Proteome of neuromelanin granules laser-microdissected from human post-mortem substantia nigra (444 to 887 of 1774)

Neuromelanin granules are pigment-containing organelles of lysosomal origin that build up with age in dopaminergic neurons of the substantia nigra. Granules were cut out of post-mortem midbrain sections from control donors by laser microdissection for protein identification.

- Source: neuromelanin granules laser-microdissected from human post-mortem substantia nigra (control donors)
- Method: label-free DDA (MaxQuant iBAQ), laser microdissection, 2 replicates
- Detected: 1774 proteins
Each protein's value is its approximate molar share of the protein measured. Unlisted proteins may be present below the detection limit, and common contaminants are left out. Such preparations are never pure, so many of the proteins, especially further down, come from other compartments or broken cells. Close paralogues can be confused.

ECH1 (Delta(3,5)-Delta(2,4)-dienoyl-CoA isomerase, mitochondrial): 0.032%; CCT4 (T-complex protein 1 subunit delta): 0.032%; CCT3 (T-complex protein 1 subunit gamma): 0.032%; DDOST (Dolichyl-diphosphooligosaccharide--protein glycosyltransferase 48 kDa subunit): 0.032%; ELOB (Elongin-B): 0.032%; UBE2N/UBE2NL (Ubiquitin-conjugating enzyme E2 N): 0.032%; GNB2 (Guanine nucleotide-binding protein G(I)/G(S)/G(T) subunit beta-2): 0.032%; SLC25A13 (Electrogenic aspartate/glutamate antiporter SLC25A13, mitochondrial): 0.032%; NIPSNAP2 (Protein NipSnap homolog 2): 0.031%; HNRNPH1 (Heterogeneous nuclear ribonucleoprotein H): 0.031%; TCP1 (T-complex protein 1 subunit alpha): 0.031%; HPRT1 (Hypoxanthine-guanine phosphoribosyltransferase): 0.031%; NUTF2 (Nuclear transport factor 2): 0.031%; SEPTIN5 (Septin-5): 0.031%; RAP2C (Ras-related protein Rap-2c): 0.031%; RPS5 (Small ribosomal subunit protein uS7): 0.031%; OTUB1 (Ubiquitin thioesterase OTUB1): 0.03%; ETFB (Electron transfer flavoprotein subunit beta): 0.03%; NDUFB10 (NADH dehydrogenase [ubiquinone] 1 beta subcomplex subunit 10): 0.03%; TPM3 (Tropomyosin 3): 0.03%; PSMA7 (Proteasome subunit alpha type-7): 0.03%; IDH3G (Isocitrate dehydrogenase [NAD] subunit gamma, mitochondrial): 0.03%; PYGB (Glycogen phosphorylase, brain form): 0.03%; RPL30 (Large ribosomal subunit protein eL30): 0.029%; GNG2 (Guanine nucleotide-binding protein G(I)/G(S)/G(O) subunit gamma-2): 0.029%; ALDH7A1 (Alpha-aminoadipic semialdehyde dehydrogenase): 0.029%.
LSAMP (Limbic system-associated membrane protein): 0.029%; SLC25A22 (Mitochondrial glutamate carrier 1): 0.029%; APOE (Apolipoprotein E): 0.029%; ASRGL1 (Isoaspartyl peptidase/L-asparaginase): 0.029%; ACADVL (Very long-chain specific acyl-CoA dehydrogenase, mitochondrial): 0.029%; HPCA (Neuron-specific calcium-binding protein hippocalcin): 0.029%; NFASC (Neurofascin): 0.029%; COX6B1 (Cytochrome c oxidase subunit 6B1): 0.029%; VAT1 (Synaptic vesicle membrane protein VAT-1 homolog): 0.029%; NDUFV2 (NADH dehydrogenase [ubiquinone] flavoprotein 2, mitochondrial): 0.029%; TALDO1 (Transaldolase): 0.029%; GSTM2 (Glutathione S-transferase Mu 2): 0.028%; CCT2 (T-complex protein 1 subunit beta): 0.028%; CYB5R3 (NADH-cytochrome b5 reductase 3): 0.028%; TMEM205 (Transmembrane protein 205): 0.028%; HNRNPC (Heterogeneous nuclear ribonucleoprotein C): 0.028%; MSI2 (RNA-binding protein Musashi homolog 2): 0.028%; EEF2 (Elongation factor 2): 0.028%; EIF4A2 (Eukaryotic initiation factor 4A-II): 0.028%; HACD3 (Very-long-chain (3R)-3-hydroxyacyl-CoA dehydratase 3): 0.027%; ERP29 (Endoplasmic reticulum resident protein 29): 0.027%; CLTB (Clathrin light chain B): 0.027%; ABHD10 (Palmitoyl-protein thioesterase ABHD10, mitochondrial): 0.027%; LARS1 (Leucine--tRNA ligase, cytoplasmic): 0.027%; FABP5 (Fatty acid-binding protein 5): 0.027%; IGHG2 (Immunoglobulin heavy constant gamma 2): 0.027%.
ATP2A2 (Sarcoplasmic/endoplasmic reticulum calcium ATPase 2): 0.027%; SYNGR3 (Synaptogyrin-3): 0.027%; ACP2 (Lysosomal acid phosphatase): 0.027%; CFL2 (Cofilin-2): 0.026%; TPPP3 (Tubulin polymerization-promoting protein family member 3): 0.026%; RPN1 (Dolichyl-diphosphooligosaccharide--protein glycosyltransferase subunit 1): 0.026%; PRPS1/PRPS1L1 (Ribose-phosphate pyrophosphokinase 1): 0.026%; NDUFA6 (NADH dehydrogenase [ubiquinone] 1 alpha subcomplex subunit 6): 0.026%; RPS10/RPS10P5 (Small ribosomal subunit protein eS10): 0.026%; TMT1A (Thiol S-methyltransferase TMT1A): 0.026%; CRMP1 (Dihydropyrimidinase-related protein 1): 0.026%; DTD1 (D-aminoacyl-tRNA deacylase 1): 0.026%; GDI2 (Rab GDP dissociation inhibitor beta): 0.026%; NDUFA9 (NADH dehydrogenase [ubiquinone] 1 alpha subcomplex subunit 9, mitochondrial): 0.026%; DAD1 (Dolichyl-diphosphooligosaccharide--protein glycosyltransferase subunit DAD1): 0.025%; CEND1 (Cell cycle exit and neuronal differentiation protein 1): 0.025%; VAMP1 (Vesicle-associated membrane protein 1): 0.025%; NDUFB4 (NADH dehydrogenase [ubiquinone] 1 beta subcomplex subunit 4): 0.025%; ARF4 (ADP-ribosylation factor 4): 0.025%; NDUFA11 (NADH dehydrogenase [ubiquinone] 1 alpha subcomplex subunit 11): 0.025%; NCDN (Neurochondrin): 0.025%; VARS1 (Valine--tRNA ligase): 0.025%; DYNLT3 (Dynein light chain Tctex-type 3): 0.025%; CD81 (CD81 antigen): 0.025%; CLU (Clusterin): 0.025%; SNRPD3 (Small nuclear ribonucleoprotein Sm D3): 0.024%.
RPS21 (Small ribosomal subunit protein eS21): 0.024%; RPL17 (Large ribosomal subunit protein uL22): 0.024%; HSPH1 (Heat shock protein 105 kDa): 0.024%; RAB1A (Ras-related protein Rab-1A): 0.024%; PITHD1 (PITH domain-containing protein 1): 0.024%; SCCPDH (Saccharopine dehydrogenase-like oxidoreductase): 0.024%; USP5 (Ubiquitin carboxyl-terminal hydrolase 5): 0.024%; PADI2 (Protein-arginine deiminase type-2): 0.024%; NNT (NAD(P) transhydrogenase, mitochondrial): 0.024%; ERP44 (Endoplasmic reticulum resident protein 44): 0.024%; FH (Fumarate hydratase, mitochondrial): 0.024%; VAPB (Vesicle-associated membrane protein-associated protein B/C): 0.024%; DNAJC5 (DnaJ homolog subfamily C member 5): 0.024%; EPB41L3 (Band 4.1-like protein 3): 0.024%; IMPA1 (Inositol monophosphatase 1): 0.024%; MAP6 (Microtubule-associated protein 6): 0.024%; NDUFA13 (NADH dehydrogenase [ubiquinone] 1 alpha subcomplex subunit 13): 0.023%; PRKACB (cAMP-dependent protein kinase catalytic subunit beta): 0.023%; ATP6V0A1 (V-type proton ATPase 116 kDa subunit a 1): 0.023%; RTN1 (Reticulon-1): 0.023%; IARS1 (Isoleucine--tRNA ligase, cytoplasmic): 0.023%; NCAM1 (Neural cell adhesion molecule 1): 0.023%; SEC22B (Vesicle-trafficking protein SEC22b): 0.023%; NAP1L5 (Nucleosome assembly protein 1-like 5): 0.023%; UBE2L3/UBE2L5 (Ubiquitin-conjugating enzyme E2 L3): 0.023%; PTGES3 (Prostaglandin E synthase 3): 0.023%.
ATP1A1 (Sodium/potassium-transporting ATPase subunit alpha-1): 0.023%; TMED9 (Transmembrane emp24 domain-containing protein 9): 0.022%; RAP1GDS1 (Rap1 GTPase-GDP dissociation stimulator 1): 0.022%; DNASE2 (Deoxyribonuclease-2-alpha): 0.022%; VPS35 (Vacuolar protein sorting-associated protein 35): 0.022%; PPP1R14A (Protein phosphatase 1 regulatory subunit 14A): 0.022%; NDUFB9 (NADH dehydrogenase [ubiquinone] 1 beta subcomplex subunit 9): 0.022%; IGSF8 (Immunoglobulin superfamily member 8): 0.022%; FAM162A (Protein FAM162A): 0.022%; HAGH (Hydroxyacylglutathione hydrolase, mitochondrial): 0.022%; FIS1 (Mitochondrial fission 1 protein): 0.022%; MAP2K1 (Dual specificity mitogen-activated protein kinase kinase 1): 0.022%; HSPA1A/HSPA1B (Heat shock 70 kDa protein 1A): 0.022%; SLIRP (SRA stem-loop-interacting RNA-binding protein, mitochondrial): 0.022%; DYNC1H1 (Cytoplasmic dynein 1 heavy chain 1): 0.022%; MARS1 (Methionine--tRNA ligase, cytoplasmic): 0.022%; NDUFB11 (NADH dehydrogenase [ubiquinone] 1 beta subcomplex subunit 11, mitochondrial): 0.022%; ATP1B2 (Sodium/potassium-transporting ATPase subunit beta-2): 0.022%; AHCY (Adenosylhomocysteinase): 0.022%; ATL1 (Atlastin-1): 0.021%; SSR1 (Translocon-associated protein subunit alpha): 0.021%; HNRNPA1/HNRNPA1L3/HNRNPA1L2 (Heterogeneous nuclear ribonucleoprotein A1): 0.021%; MTX2 (Metaxin-2): 0.021%; CAND1 (Cullin-associated NEDD8-dissociated protein 1): 0.021%; HYOU1 (Hypoxia up-regulated protein 1): 0.021%; FABP3 (Fatty acid-binding protein, heart): 0.021%.
SLC32A1 (Vesicular inhibitory amino acid transporter): 0.021%; NDUFC2/NDUFC2-KCTD14 (NADH dehydrogenase [ubiquinone] 1 subunit C2): 0.021%; RARS1 (Arginine--tRNA ligase, cytoplasmic): 0.021%; MTPN (Myotrophin): 0.021%; KPNB1 (Importin subunit beta-1): 0.021%; HRAS (GTPase HRas): 0.021%; CMAS (N-acylneuraminate cytidylyltransferase): 0.021%; PRKAR2B (cAMP-dependent protein kinase type II-beta regulatory subunit): 0.021%; NPC2 (NPC intracellular cholesterol transporter 2): 0.021%; PRRT2 (Proline-rich transmembrane protein 2): 0.021%; SEPTIN3 (Neuronal-specific septin-3): 0.021%; TPD52 (Tumor protein D52): 0.02%; TMEM30A (Cell cycle control protein 50A): 0.02%; DPYSL5 (Dihydropyrimidinase-related protein 5): 0.02%; H2AZ2/H2AZ1 (Histone H2A.V): 0.02%; SNAP25 (Synaptosomal-associated protein 25): 0.02%; SH3BGRL (Adapter SH3BGRL): 0.02%; SFPQ (Splicing factor, proline- and glutamine-rich): 0.02%; IGLC3/IGLC2/IGLC6/… (Immunoglobulin lambda constant 3): 0.02%; AHCYL1/AHCYL2 (S-adenosylhomocysteine hydrolase-like protein 1): 0.02%; SYP (Synaptophysin): 0.02%; CKAP4 (Cytoskeleton-associated protein 4): 0.02%; TNR (Tenascin-R): 0.02%; ATP6V1D (V-type proton ATPase subunit D): 0.02%; GLS (Glutaminase kidney isoform, mitochondrial): 0.02%; EEF1E1 (Eukaryotic translation elongation factor 1 epsilon-1): 0.02%.
LAMP2 (Lysosome-associated membrane glycoprotein 2): 0.02%; DPP6 (A-type potassium channel modulatory protein DPP6): 0.02%; SCPEP1 (Retinoid-inducible serine carboxypeptidase): 0.02%; MAPT (Microtubule-associated protein tau): 0.02%; LRPPRC (Leucine-rich PPR motif-containing protein, mitochondrial): 0.02%; PPP1CA (Serine/threonine-protein phosphatase PP1-alpha catalytic subunit): 0.02%; NDUFA7 (NADH dehydrogenase [ubiquinone] 1 alpha subcomplex subunit 7): 0.019%; CCT5 (T-complex protein 1 subunit epsilon): 0.019%; PLBD2 (Putative phospholipase B-like 2): 0.019%; VSNL1 (Visinin-like protein 1): 0.019%; CAPRIN1 (Caprin-1): 0.019%; SRP72 (Signal recognition particle subunit SRP72): 0.019%; MYL6B (Myosin light chain 6B): 0.019%; VCP (Transitional endoplasmic reticulum ATPase): 0.019%; CYC1 (Cytochrome c1, heme protein, mitochondrial): 0.019%; NDUFS6 (NADH dehydrogenase [ubiquinone] iron-sulfur protein 6, mitochondrial): 0.019%; H1-0 (Histone H1.0): 0.019%; PA2G4 (Proliferation-associated protein 2G4): 0.019%; AP2A1 (AP-2 complex subunit alpha-1): 0.019%; RCN2 (Reticulocalbin-2): 0.019%; MAP1A (Microtubule-associated protein 1A): 0.019%; LAMP1 (Lysosome-associated membrane glycoprotein 1): 0.019%; CDS2 (Phosphatidate cytidylyltransferase 2): 0.019%; ENOPH1 (Enolase-phosphatase E1): 0.019%; UBE2D3/UBE2D2/UBE2D4/… (Ubiquitin-conjugating enzyme E2 D3): 0.018%; ECHS1 (Enoyl-CoA hydratase, mitochondrial): 0.018%.
BCAN (Brevican core protein): 0.018%; CORO2A (Coronin-2A): 0.018%; LMNB2 (Lamin-B2): 0.018%; CADM4 (Cell adhesion molecule 4): 0.018%; HSD17B4 (Peroxisomal multifunctional enzyme type 2): 0.018%; GABARAPL2 (Gamma-aminobutyric acid receptor-associated protein-like 2): 0.018%; TPM1 (Tropomyosin 1): 0.018%; PPP2R1A (Serine/threonine-protein phosphatase 2A 65 kDa regulatory subunit A alpha isoform): 0.018%; FXR1 (RNA-binding protein FXR1): 0.018%; NDUFS8 (NADH dehydrogenase [ubiquinone] iron-sulfur protein 8, mitochondrial): 0.018%; MAPRE2 (Microtubule-associated protein RP/EB family member 2): 0.018%; PCBP1 (Poly(rC)-binding protein 1): 0.018%; GSTO1 (Glutathione S-transferase omega-1): 0.018%; SLC1A4 (Neutral amino acid transporter A): 0.018%; KTN1 (Kinectin): 0.018%; ESD (S-formylglutathione hydrolase): 0.018%; LRRC59 (Leucine-rich repeat-containing protein 59): 0.018%; TF (Serotransferrin): 0.018%; NDUFA12 (NADH dehydrogenase [ubiquinone] 1 alpha subcomplex subunit 12): 0.018%; SND1 (Staphylococcal nuclease domain-containing protein 1): 0.017%; RNH1 (Ribonuclease inhibitor): 0.017%; MTOR (Serine/threonine-protein kinase mTOR): 0.017%; TOMM70 (Mitochondrial import receptor subunit TOM70): 0.017%; FGB (Fibrinogen beta chain): 0.017%; PDIA6 (Protein disulfide-isomerase A6): 0.017%; AK3 (GTP:AMP phosphotransferase AK3, mitochondrial): 0.017%.
OGDH (2-oxoglutarate dehydrogenase complex component E1): 0.017%; SDHB (Succinate dehydrogenase [ubiquinone] iron-sulfur subunit, mitochondrial): 0.017%; IDH3B (Isocitrate dehydrogenase [NAD] subunit beta, mitochondrial): 0.017%; HNRNPA0 (Heterogeneous nuclear ribonucleoprotein A0): 0.017%; ETFA (Electron transfer flavoprotein subunit alpha, mitochondrial): 0.017%; OXCT1 (Succinyl-CoA:3-ketoacid coenzyme A transferase 1, mitochondrial): 0.017%; DIABLO (Diablo IAP-binding mitochondrial protein): 0.017%; OPA1 (Dynamin-like GTPase OPA1, mitochondrial): 0.017%; GPX4 (Phospholipid hydroperoxide glutathione peroxidase GPX4): 0.017%; MYL12B/MYL12A/MYL9 (Myosin regulatory light chain 12B): 0.017%; HNRNPA3 (Heterogeneous nuclear ribonucleoprotein A3): 0.017%; HNRNPH2 (Heterogeneous nuclear ribonucleoprotein H2): 0.016%; RBMX (RNA-binding motif protein, X chromosome): 0.016%; MAPRE1 (Microtubule-associated protein RP/EB family member 1): 0.016%; CALB2 (Calretinin): 0.016%; NDUFAB1 (Acyl carrier protein, mitochondrial): 0.016%; LAMTOR5 (Ragulator complex protein LAMTOR5): 0.016%; DECR1 (2,4-dienoyl-CoA reductase [(3E)-enoyl-CoA-producing], mitochondrial): 0.016%; STMN1 (Stathmin): 0.016%; CAPZA1 (F-actin-capping protein subunit alpha-1): 0.016%; ADIRF (Adipogenesis regulatory factor): 0.016%; RPL32 (Large ribosomal subunit protein eL32): 0.016%; CNTN1 (Contactin-1): 0.016%; RAB35 (Ras-related protein Rab-35): 0.016%; CRAT (Carnitine O-acetyltransferase): 0.016%; EIF2S1 (Eukaryotic translation initiation factor 2 subunit 1): 0.016%.
ALAD (Delta-aminolevulinic acid dehydratase): 0.016%; PSMB2 (Proteasome subunit beta type-2): 0.016%; BCAS1 (Breast carcinoma-amplified sequence 1): 0.015%; SAMM50 (Sorting and assembly machinery component 50 homolog): 0.015%; OMG (Oligodendrocyte-myelin glycoprotein): 0.015%; ATP6V1F (V-type proton ATPase subunit F): 0.015%; GNAQ (Guanine nucleotide-binding protein G(q) subunit alpha): 0.015%; NDUFS4 (NADH dehydrogenase [ubiquinone] iron-sulfur protein 4, mitochondrial): 0.015%; SYNCRIP (Heterogeneous nuclear ribonucleoprotein Q): 0.015%; FSCN1 (Fascin): 0.015%; FUS (RNA-binding protein FUS): 0.015%; CRYL1 (Lambda-crystallin homolog): 0.015%; APOO (MICOS complex subunit MIC26): 0.015%; MAG (Myelin-associated glycoprotein): 0.015%; CAPZB (F-actin-capping protein subunit beta): 0.015%; QARS1 (Glutamine--tRNA ligase): 0.015%; RPL10 (Large ribosomal subunit protein uL16): 0.015%; ATP6V1G1 (V-type proton ATPase subunit G 1): 0.015%; SIRPA/SIRPB1 (Tyrosine-protein phosphatase non-receptor type substrate 1): 0.015%; SIRT2 (NAD-dependent protein deacetylase sirtuin-2): 0.015%; RPN2 (Dolichyl-diphosphooligosaccharide--protein glycosyltransferase subunit 2): 0.015%; RAB18 (Ras-related protein Rab-18): 0.015%; PPP2CA/PPP2CB (Serine/threonine-protein phosphatase 2A catalytic subunit alpha isoform): 0.015%; RAB14 (Ras-related protein Rab-14): 0.015%; PFDN4 (Prefoldin subunit 4): 0.015%; NCSTN (Nicastrin): 0.015%.
TRAP1 (Heat shock protein 75 kDa, mitochondrial): 0.015%; ACTA1/ACTC1/ACTG2/… (Actin, alpha skeletal muscle): 0.015%; MICOS13 (MICOS complex subunit MIC13): 0.014%; PTGDS (Prostaglandin-H2 D-isomerase): 0.014%; ARL8A (ADP-ribosylation factor-like protein 8A): 0.014%; SRSF2/SRSF8 (Serine/arginine-rich splicing factor 2): 0.014%; RHOB (Rho-related GTP-binding protein RhoB): 0.014%; EPHX1 (Epoxide hydrolase 1): 0.014%; TAGLN3 (Transgelin-3): 0.014%; RAB5B (Ras-related protein Rab-5B): 0.014%; USO1 (General vesicular transport factor p115): 0.014%; SBDS (Ribosome maturation protein SBDS): 0.014%; AP2M1 (AP-2 complex subunit mu): 0.014%; CACYBP (Calcyclin-binding protein): 0.014%; NDUFS2 (NADH dehydrogenase [ubiquinone] iron-sulfur protein 2, mitochondrial): 0.014%; NAPA (Alpha-soluble NSF attachment protein): 0.014%; HEBP1 (Heme-binding protein 1): 0.014%; CD63 (CD63 antigen): 0.014%; DNAJC6 (Auxilin): 0.014%; RDH11 (Retinol dehydrogenase 11): 0.014%; NDUFA8 (NADH dehydrogenase [ubiquinone] 1 alpha subcomplex subunit 8): 0.014%; ANXA7 (Annexin A7): 0.014%; PSMA1 (Proteasome subunit alpha type-1): 0.014%; CDC42 (Cell division control protein 42 homolog): 0.014%; RANBP1 (Ran-specific GTPase-activating protein): 0.014%; BDH2 (Dehydrogenase/reductase SDR family member 6): 0.014%.
MARCKSL1 (MARCKS-related protein): 0.014%; CA1 (Carbonic anhydrase 1): 0.014%; SDHA (Succinate dehydrogenase [ubiquinone] flavoprotein subunit, mitochondrial): 0.014%; NME2 (Nucleoside diphosphate kinase B): 0.013%; PENK (Proenkephalin-A): 0.013%; SLC3A2 (Amino acid transporter heavy chain SLC3A2): 0.013%; NDRG4 (Protein NDRG4): 0.013%; CIRBP (Cold-inducible RNA-binding protein): 0.013%; EEF1A2 (Elongation factor 1-alpha 2): 0.013%; EPRS1 (Bifunctional glutamate/proline--tRNA ligase): 0.013%; WBP2 (WW domain-binding protein 2): 0.013%; HSD17B10 (3-hydroxyacyl-CoA dehydrogenase type-2): 0.013%; LAMP5 (Lysosome-associated membrane glycoprotein 5): 0.013%; MACROH2A1 (Core histone macro-H2A.1): 0.013%; NIPSNAP1 (Protein NipSnap homolog 1): 0.013%; MLEC (Malectin): 0.013%; SELENBP1 (Methanethiol oxidase): 0.013%; LIN7C/LIN7A (Protein lin-7 homolog C): 0.013%; NPTN (Neuroplastin): 0.013%; CADM2 (Cell adhesion molecule 2): 0.013%; ARRB1 (Beta-arrestin-1): 0.013%; TNC (Tenascin): 0.013%; ELAVL4 (ELAV-like protein 4): 0.013%; AQP1 (Aquaporin-1): 0.013%; PIP4K2B (Phosphatidylinositol 5-phosphate 4-kinase type-2 beta): 0.013%; NOVA2/NOVA1 (RNA-binding protein Nova-2): 0.013%.
TPD52L2 (Tumor protein D54): 0.013%; HINT3 (Adenosine 5'-monophosphoramidase HINT3): 0.012%; SRSF1 (Serine/arginine-rich splicing factor 1): 0.012%; AMPH (Amphiphysin): 0.012%; BIN1 (Myc box-dependent-interacting protein 1): 0.012%; PFKP (ATP-dependent 6-phosphofructokinase, platelet type): 0.012%; TUBB4A (Tubulin beta-4A chain): 0.012%; MYL6 (Myosin light polypeptide 6): 0.012%; GNAS (Guanine nucleotide-binding protein G(s) subunit alpha isoforms short): 0.012%; CAPZA2 (F-actin-capping protein subunit alpha-2): 0.012%; BCAP31 (B-cell receptor-associated protein 31): 0.012%; MAPK3 (Mitogen-activated protein kinase 3): 0.012%; PTBP2 (Polypyrimidine tract-binding protein 2): 0.012%; RHEB (GTP-binding protein Rheb): 0.012%; PAFAH1B2 (Platelet-activating factor acetylhydrolase IB subunit alpha2): 0.012%; LMNA (Prelamin-A/C): 0.012%; NAP1L4 (Nucleosome assembly protein 1-like 4): 0.012%; ATP6V1H (V-type proton ATPase subunit H): 0.012%; STRAP (Serine-threonine kinase receptor-associated protein): 0.012%; G3BP2 (Ras GTPase-activating protein-binding protein 2): 0.012%; EMC7 (Endoplasmic reticulum membrane protein complex subunit 7): 0.012%; M6PR (Cation-dependent mannose-6-phosphate receptor): 0.012%; HSPA4 (Heat shock 70 kDa protein 4): 0.012%; HADH (Hydroxyacyl-coenzyme A dehydrogenase, mitochondrial): 0.012%; SAR1A (Small COPII coat GTPase SAR1A): 0.012%; PSMA6 (Proteasome subunit alpha type-6): 0.012%.
TMX4 (Thioredoxin-related transmembrane protein 4): 0.012%; PAFAH1B3 (Platelet-activating factor acetylhydrolase IB subunit alpha1): 0.012%; DDX3X (ATP-dependent RNA helicase DDX3X): 0.011%; HNRNPH3 (Heterogeneous nuclear ribonucleoprotein H3): 0.011%; AKR7A2 (Aflatoxin B1 aldehyde reductase member 2): 0.011%; STIP1 (Stress-induced-phosphoprotein 1): 0.011%; CAPNS1 (Calpain small subunit 1): 0.011%; PDE1B (Dual specificity calcium/calmodulin-dependent 3',5'-cyclic nucleotide phosphodiesterase 1B): 0.011%; EIF4H (Eukaryotic translation initiation factor 4H): 0.011%; COTL1 (Coactosin-like protein): 0.011%; PTPA (Serine/threonine-protein phosphatase 2A activator): 0.011%; DNM3 (dynamin GTPase): 0.011%; EIF2AK2 (Interferon-induced, double-stranded RNA-activated protein kinase): 0.011%; VCAN (Versican core protein): 0.011%; RCAN2 (Calcipressin-2): 0.011%; PSMB5 (Proteasome subunit beta type-5): 0.011%; SFXN3 (Sideroflexin-3): 0.011%; CADPS (Calcium-dependent secretion activator 1): 0.011%; PSMA3 (Proteasome subunit alpha type-3): 0.011%; CYB5R1 (NADH-cytochrome b5 reductase 1): 0.011%; TIMM8A (Mitochondrial import inner membrane translocase subunit Tim8 A): 0.011%; CHMP4B (Charged multivesicular body protein 4b): 0.011%; AKR1A1 (Aldo-keto reductase family 1 member A1): 0.011%; ARID4B (AT-rich interactive domain-containing protein 4B): 0.011%; VPS29 (Vacuolar protein sorting-associated protein 29): 0.011%; GRHPR (Glyoxylate reductase/hydroxypyruvate reductase): 0.011%.
DCTN3 (Dynactin subunit 3): 0.011%; PRKRA (Interferon-inducible double-stranded RNA-dependent protein kinase activator A): 0.011%; RALA (Ras-related protein Ral-A): 0.011%; TOLLIP (Toll-interacting protein): 0.011%; EIF6 (Eukaryotic translation initiation factor 6): 0.011%; TTC17 (Tetratricopeptide repeat protein 17): 0.011%; PGM1 (Phosphoglucomutase-1): 0.011%; DNM1L (Dynamin-1-like protein): 0.011%; HEPACAM (Hepatic and glial cell adhesion molecule): 0.011%; C1QBP (Complement component 1 Q subcomponent-binding protein, mitochondrial): 0.011%; ANXA2/ANXA2P2 (Annexin A2): 0.011%; RPS27 (Small ribosomal subunit protein eS27): 0.011%; ATP2B2 (Plasma membrane calcium-transporting ATPase 2): 0.011%; GET3 (ATPase GET3): 0.011%; TXNDC17 (Thioredoxin domain-containing protein 17): 0.011%; HNRNPL (Heterogeneous nuclear ribonucleoprotein L): 0.011%; RPL23 (Large ribosomal subunit protein uL14): 0.011%; DNAJA1 (DnaJ homolog subfamily A member 1): 0.011%; SEPTIN8 (Septin-8): 0.011%; PPP3R1 (Calcineurin subunit B type 1): 0.011%; PHYHIPL (Phytanoyl-CoA hydroxylase-interacting protein-like): 0.011%; CNTNAP1 (Contactin-associated protein 1): 0.011%; TPRG1L (Tumor protein p63-regulated gene 1-like protein): 0.011%; SERPINB6 (Serpin B6): 0.011%; TTC1 (Tetratricopeptide repeat protein 1): 0.01%; NTM (Neurotrimin): 0.01%.
NARS1 (Asparagine--tRNA ligase, cytoplasmic): 0.01%; YKT6 (Synaptobrevin homolog YKT6): 0.01%; SRSF7 (Serine/arginine-rich splicing factor 7): 0.01%; NAPG (Gamma-soluble NSF attachment protein): 0.01%; NCEH1 (Neutral cholesterol ester hydrolase 1): 0.01%; ATP8A1 (Phospholipid-transporting ATPase IA): 0.01%; PABPC1 (Polyadenylate-binding protein 1): 0.01%; TBCB (Tubulin-folding cofactor B): 0.01%; TMEM33 (Transmembrane protein 33): 0.01%; CYB5B (Cytochrome b5 type B): 0.01%; MT-ATP8 (ATP synthase F(0) complex subunit 8): 0.01%; HIBCH (3-hydroxyisobutyryl-CoA hydrolase, mitochondrial): 0.01%; CNPY2 (Canopy FGF signaling regulator 2): 0.01%; CELF4 (CUGBP Elav-like family member 4): 0.01%; NDUFAF3 (NADH dehydrogenase [ubiquinone] 1 alpha subcomplex assembly factor 3): 0.01%; HSPA4L (Heat shock 70 kDa protein 4L): 0.01%; TMED10 (Transmembrane emp24 domain-containing protein 10): 0.01%; LAMTOR1 (Ragulator complex protein LAMTOR1): 0.01%; CD47 (Leukocyte surface antigen CD47): 0.01%; PSMB6 (Proteasome subunit beta type-6): 0.01%; TPT1 (Translationally-controlled tumor protein): 0.0099%; ADH5 (Alcohol dehydrogenase class-3): 0.0099%; DDX1 (ATP-dependent RNA helicase DDX1): 0.0099%; AIMP1 (Aminoacyl tRNA synthase complex-interacting multifunctional protein 1): 0.0099%; RAB12 (Ras-related protein Rab-12): 0.0098%; SGSH (N-sulphoglucosamine sulphohydrolase): 0.0098%.
TRIM2 (Tripartite motif-containing protein 2): 0.0098%; PPA1 (Inorganic pyrophosphatase): 0.0097%; SYNJ1 (Synaptojanin-1): 0.0097%; GDA (Guanine deaminase): 0.0097%; GLOD4 (Glyoxalase domain-containing protein 4): 0.0097%; AK4 (Adenylate kinase 4, mitochondrial): 0.0097%; PDHX (Pyruvate dehydrogenase protein X component, mitochondrial): 0.0096%; PDXK (Pyridoxal kinase): 0.0096%; SEC11C (Signal peptidase complex catalytic subunit SEC11C): 0.0095%; DYNC1I1 (Cytoplasmic dynein 1 intermediate chain 1): 0.0095%; PLPP3 (Phospholipid phosphatase 3): 0.0095%; HMOX2 (Heme oxygenase 2): 0.0095%; RTRAF (RNA transcription, translation and transport factor protein): 0.0095%; PIP4P2 (Type 2 phosphatidylinositol 4,5-bisphosphate 4-phosphatase): 0.0095%; RTCB (RNA-splicing ligase RtcB homolog): 0.0094%; KBTBD11 (Kelch repeat and BTB domain-containing protein 11): 0.0094%; PCYOX1L (Prenylcysteine oxidase 1-like): 0.0093%; FKBP3 (Peptidyl-prolyl cis-trans isomerase FKBP3): 0.0093%; DCLK1 (Serine/threonine-protein kinase DCLK1): 0.0092%; SDCBP (Syntenin-1): 0.0092%; OLA1 (Obg-like ATPase 1): 0.0092%; HSDL2 (Hydroxysteroid dehydrogenase-like protein 2): 0.0092%; SH3GLB2 (Endophilin-B2): 0.0092%; RAB3D (Ras-related protein Rab-3D): 0.0091%; TFAM (Transcription factor A, mitochondrial): 0.0091%; AP1B1 (AP-1 complex subunit beta-1): 0.0091%.
LAMTOR3 (Ragulator complex protein LAMTOR3): 0.009%; CDK5 (Cyclin-dependent kinase 5): 0.009%.